== Saccharomyces cerevisiae LRS4 Monopolin complex subunit LRS4 [Q04087] ==

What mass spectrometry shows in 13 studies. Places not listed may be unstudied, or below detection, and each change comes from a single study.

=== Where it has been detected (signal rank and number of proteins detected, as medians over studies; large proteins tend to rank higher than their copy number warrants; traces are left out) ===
  cultured cells — #2100 of 3500 (5 studies, 1100 to 2300)

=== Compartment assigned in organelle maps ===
  nucleus — yeast cells

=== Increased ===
  Saccharomyces cerevisiae chemostat cultures at dilution rate 0.2 per hour | nitrogen limitation (C/N 30) vs carbon limitation | 1.8x (n=2)
  Saccharomyces cerevisiae chemostat cultures at dilution rate 0.2 per hour | nitrogen limitation (C/N 50) vs carbon limitation | 2.2x (n=2)
  Saccharomyces cerevisiae chemostat cultures at dilution rate 0.2 per hour | nitrogen limitation (C/N 115) vs carbon limitation | 2.8x (n=2)

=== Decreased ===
  chromatin fraction of alpha-factor G1-arrested Saccharomyces cerevisiae cells | Zeocin vs untreated, in wild-type cells | 2x (n=3)
  whole cells of Saccharomyces cerevisiae strain BY4741 | oleate vs glucose as carbon source | 1.8x (n=4)

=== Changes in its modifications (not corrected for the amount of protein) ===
  S230 phosphorylation (Q04087): Saccharomyces cerevisiae cells grown in SD medium | heat shock vs exponential growth, both untreated | 2.9x lower (n=3)
  S307 phosphorylation (Q04087): Saccharomyces cerevisiae wild-type cells grown in synthetic dextrose complete medium | nitrogen starvation vs exponential growth, wild type | 1.5x lower (n=6)
  S333 phosphorylation (Q04087): W303 Saccharomyces cerevisiae cells synchronized in G1 with alpha factor and released | nocodazole mitotic arrest (90 min) vs early S-phase (30 min) after release from G1 | 1.4x higher (n=3)
  S333 phosphorylation (Q04087): Saccharomyces cerevisiae BY4741 cells | starvation vs exponential growth | 1.7x lower (n=2)
  T120 phosphorylation (Q04087): Saccharomyces cerevisiae cells grown in synthetic dextrose complete medium | rapamycin for 1 h vs untreated, in npr1 deletion cells | 1.9x higher (n=3)
  T120 phosphorylation (Q04087): W303 Saccharomyces cerevisiae cells synchronized in G1 with alpha factor and released | nocodazole mitotic arrest (90 min) vs early S-phase (30 min) after release from G1 | 3.3x higher (n=3)